Endosome/lysosome-associated apoptosis and autophagy regulator family member 2 (ELAPOR2) in Homo sapiens

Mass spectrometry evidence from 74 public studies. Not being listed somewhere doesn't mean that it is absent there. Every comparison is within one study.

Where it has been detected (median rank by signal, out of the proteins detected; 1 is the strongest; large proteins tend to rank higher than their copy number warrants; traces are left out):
* meninges  rank 1100 of 2400 (1 study)
* pheochromocytoma cells  rank 1700 of 3600 (1 study)
* dermal lymphatic endothelial cells  rank 2300 of 4600 (1 study)
* COR-L24 cells  rank 3100 of 8500 (1 study)
* iPSC-derived cardioids  rank 2300 of 4600 (1 study)
* iPSC-derived neuronal cells  rank 3200 of 7600 (1 study)
* iPSC-derived neurons  rank 3200 of 6900 (5 studies, 1200 to 5500)
* dermal microvascular endothelial cells  rank 3200 of 6500 (1 study)
* liver endothelial cells  rank 3700 of 8400 (1 study)
* iPSC-derived neural cells  rank 3700 of 8300 (1 study)
* endothelial colony forming cells  rank 3700 of 8300 (1 study)
* lung microvascular endothelial cells  rank 2800 of 4600 (1 study)
* iPSC-derived cortical neurons  rank 2900 of 4600 (1 study)
* anterior lens capsule  rank 3100 of 5500 (1 study)
* WaGa cells (Homo sapiens with Merkel cell polyomavirus)  rank 2700 of 4000 (1 study)
* synovial membrane  rank 3600 of 7000 (1 study)
* induced neurons  rank 3500 of 6700 (4 studies, 2100 to 3800)
* frontal cortex  rank 2800 of 4100 (1 study)
* cultured adipocytes  rank 3500 of 6000 (1 study)
* dermal fibroblasts  rank 3800 of 7100 (2 studies, 1900 to 5700)
* kidney endothelial cells  rank 4100 of 8500 (1 study)
* hepatic stellate cells  rank 3600 of 6400 (1 study)
* germinal vesicle oocytes  rank 3500 of 6000 (1 study)
* prefrontal cortex  rank 4200 of 8500 (1 study)
* cardiac endothelial cells  rank 4200 of 8400 (1 study)
* white matter  rank 3800 of 6900 (1 study)
* lung endothelial cells  rank 4500 of 8500 (1 study)
* NCI-H660 cells  rank 4800 of 9500 (1 study)
* HUVEC  rank 4200 of 7300 (2 studies, 3300 to 5100)
* pleura  rank 3800 of 5500 (1 study)
* iPSC-derived endothelial cells  rank 4200 of 6700 (1 study)
* TT cells  rank 4700 of 8100 (1 study)
* blood outgrowth endothelial cells  rank 4800 of 8300 (1 study)
* synovial fibroblasts  rank 4200 of 6000 (1 study)
* valve interstitial cells  rank 4700 of 7600 (1 study)
* hippocampal graft (Homo sapiens with Mus musculus)  rank 4800 of 7600 (1 study)
* brain endothelial cells  rank 5100 of 8500 (1 study)
* thoracic aorta  rank 4600 of 6800 (1 study)
* HEK293 cells  rank 5500 of 8900 (3 studies, 4900 to 5700)
* K562 cells  rank 5000 of 7400 (4 studies, 4000 to 5400)
* Merkel cell carcinoma xenograft tumor (Homo sapiens with Mus musculus)  rank 6100 of 11000 (1 study)
* iPSC-derived dopaminergic neurons  rank 5600 of 8800 (1 study)
* SH-SY5Y cells  rank 5800 of 8400 (1 study)
* iPSC-derived cardiomyocytes  rank 7100 of 11000 (1 study)
* Huh7 cells  rank 7100 of 11000 (1 study)

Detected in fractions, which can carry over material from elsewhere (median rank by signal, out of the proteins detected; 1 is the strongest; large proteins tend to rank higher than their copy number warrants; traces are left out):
* IMR-5 cells, plasma membrane  rank 1200 of 4500 (1 study)

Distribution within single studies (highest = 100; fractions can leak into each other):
* MCF7 cells 100, LCC2 cells 74, HCC1187 cells 44, BT-549 cells 31, down to HCC1569 cells 22
* MCF7 cells 100, T47D cells 95, HCC38 cells 55, HCC1419 cells 39, down to SUM149PT cells 30
* SEM cells 100, MHH-CALL-3 cells 88, COG-LL-394h cells 59, RCH-ACV cells 46, down to 697 cells 8
* COR-L24 cells 100, TT cells 35

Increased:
* 10-week cortical organoids differentiated from human induced pluripotent stem cells vs human induced pluripotent stem cells (UCLiOO017-A-1 line); cortical organoids (BrainPhys medium) vs undifferentiated iPSCs: quantified only in BrainPhys organoid (n=3)
* human neural stem cells differentiated in culture for 14 days vs human neural stem cells in culture; 14 days of differentiation (PBS) vs undifferentiated: 3.8x (n=3)
* adipocytes differentiated in culture from stromal vascular fraction cells of human subcutaneous adipose tissue; rosiglitazone vs solvent control: 2.3x (n=7)
* embryoid bodies differentiated from human H9 embryonic stem cells vs human H9 embryonic stem cells; embryoid body differentiation vs undifferentiated stem cells: 1.8x (n=3)
* human HEK293T cells; chronic heat stress 39 °C for 4 days vs 37 °C, Hsp90β knockout: 1.6x (n=3)
* human hiPSC-derived Ngn2-induced neurons vs human hiPSCs; Ngn2-induced neurons (18 days) vs hiPSCs: 3.2x (n=2)
* H9 human embryonic stem cells differentiating into induced neurons by NGN2 induction; day 1 vs day 0 of neuronal differentiation: 2.1x (n=2)
* H9 human embryonic stem cells differentiating into induced neurons by NGN2 induction; day 2 vs day 0 of neuronal differentiation: 4.3x (n=2)
* H9 human embryonic stem cells differentiating into induced neurons by NGN2 induction; day 4 vs day 0 of neuronal differentiation: 5.6x (n=2)
* H9 human embryonic stem cells differentiating into induced neurons by NGN2 induction; day 6 vs day 0 of neuronal differentiation: 5.2x (n=2); this study has 3 more such comparisons
* human iPSC-derived NGN2-induced glial-free excitatory neurons (igNeurons) differentiated from iPSCs; 9 days of differentiation vs undifferentiated iPSCs: quantified only in Day 9 (n=3)
* human iPSC-derived NGN2-induced glial-free excitatory neurons (igNeurons) differentiated from iPSCs; day 40 neurons vs undifferentiated iPSCs: quantified only in Day 40 (n=3)
* human iPSC-derived cells carrying doxycycline-inducible NGN2, cultured feeder-free; day 7 of neuronal induction vs undifferentiated iPSCs: quantified only in Day 7 neurons (n=3)
* human iPSC-derived cells carrying doxycycline-inducible NGN2, cultured feeder-free; day 14 of neuronal induction vs undifferentiated iPSCs: quantified only in Day 14 neurons (n=3)
* human KOLF2.1J iPSCs differentiated into neurons in culture; day 3 of neuronal differentiation vs undifferentiated iPSCs: 14x (n=5)
* human KOLF2.1J iPSCs differentiated into neurons in culture; day 7 of neuronal differentiation vs undifferentiated iPSCs: 55x (n=5)
* human KOLF2.1J iPSCs differentiated into neurons in culture; day 10 of neuronal differentiation vs undifferentiated iPSCs: 54x (n=5)
* human KOLF2.1J iPSCs differentiated into neurons in culture; day 14 of neuronal differentiation vs undifferentiated iPSCs: 53x (n=5); this study has 2 more such comparisons
* human NGN3-inducible iPSC-derived neurons (NGN3m line) differentiated in culture; day 5 vs day 3 of doxycycline-induced NGN3 differentiation: quantified only in Day 5 (n=3)
* lysosomes isolated by Lyso-IP from human K562 CRISPRi cells (total lysosomal extract); MYLIP knockdown vs non-targeting control: 1.4x (n=3)
* human MCF7 breast cancer cells; STARD7 shRNA knockdown vs control shRNA: 2.4x (n=3)
* human MCF7 breast cancer cells; long-term estrogen deprivation vs parental regular medium: 2.2x (n=3)
* human PaTu-8988T pancreatic cancer cells; 5 uM brequinar (24 h) vs DMSO: 1.4x (n=3)
* human SH-SY5Y neuroblastoma cells; retinoic acid in 10% FBS for 6 days vs undifferentiated: 4.8x (n=3)
* human SH-SY5Y neuroblastoma cells; retinoic acid then retinoic acid plus TPA in 10% FBS for 6 days vs undifferentiated: 4.6x (n=3)
* human SH-SY5Y neuroblastoma cells; retinoic acid in 3% FBS for 6 days vs undifferentiated: 3.9x (n=3)
* human SH-SY5Y neuroblastoma cells; retinoic acid then retinoic acid plus TPA in 3% FBS for 6 days vs undifferentiated: 3.4x (n=3)

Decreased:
* engineered cardiac microtissues from human embryonic stem cell-derived cardiomyocytes and fibroblasts; hESC-macrophage engraftment vs no macrophages, day 3: 1.8x (n=7)
* human induced pluripotent stem cells 201B7 vs human dermal fibroblasts HDF1388 in culture; iPSC 201B7 vs parental dermal fibroblasts: 5x (n=3)
* human K562 chronic myeloid leukemia cells and their imatinib-resistant derivative ImR; imatinib-resistant ImR vs parental K562, both drug-free: 1.7x (n=4)
* early-stage non-small cell lung cancer tumours; squamous cell carcinoma vs adenocarcinoma: 1.4x (n=32)
* hSYN1::dTomato-positive cells FACS-sorted from telencephalic organoids grown from human H9 dual reporter stem cells; day 120 vs day 40 in hSYN1::dTomato+ neurons: 2.5x (n=3)
* in vitro differentiated human SGBS adipocytes; 10 µM TBBPA vs DMSO (8 days): 1.5x (n=4)
* in vitro differentiated human SGBS adipocytes; 10 µM TCBPA vs DMSO (8 days): 1.8x (n=4)
* human SH-SY5Y neuroblastoma cells; differentiation for 10 days vs undifferentiated, wild type: 1.5x (n=3)
* human SW620 colorectal adenocarcinoma cells vs human SW480 colorectal adenocarcinoma cells; SW620 vs SW480 cells: 2.4x (n=3)
* human umbilical vein endothelial cells (HUVEC) cultured under flow or static conditions; laminar shear stress vs static: 1.5x (n=4)

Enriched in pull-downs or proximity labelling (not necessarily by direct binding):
* GFP-Trap pull-downs from human HEK293 cells overexpressing EGFP-tagged constructs; EGFP-MAST1 truncation mast27 pull-down vs EGFP alone: quantified only in MAST1 trunc 27 (n=3)
* GFP-Trap pull-downs from human HEK293 cells overexpressing EGFP-tagged constructs; EGFP-MAST1 truncation mast116 pull-down vs EGFP alone: quantified only in MAST1 trunc 116 (n=3)
* GFP-Trap pull-downs from human HEK293 cells overexpressing EGFP-tagged constructs; EGFP-MAST1 truncation mast168 pull-down vs EGFP alone: quantified only in MAST1 trunc 168 (n=3)
* streptavidin pull-downs from ER membrane fractions of human HEK293T cells treated with oleic acid; TurboID-TMEM120A vs TurboID-NES: 5.3x (n=3)

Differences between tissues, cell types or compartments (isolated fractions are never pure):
* extracellular vesicles isolated by density gradient from postmortem brain tissue of individuals with Alzheimer's disease; density fraction 4 (endo-lysosomal-enriched EVs) vs fraction 1 (plasma membrane-enriched EVs): 4x higher (n=8)
* Homo sapiens; HUVECs vs iPSCs: 17x higher (n=3)

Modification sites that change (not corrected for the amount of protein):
* Y994 tyrosine phosphorylation (A8MWY0): human DOHH2 B-cell lymphoma cells; CSK inhibitor (15 min) vs DMSO: 1.8x higher (n=3)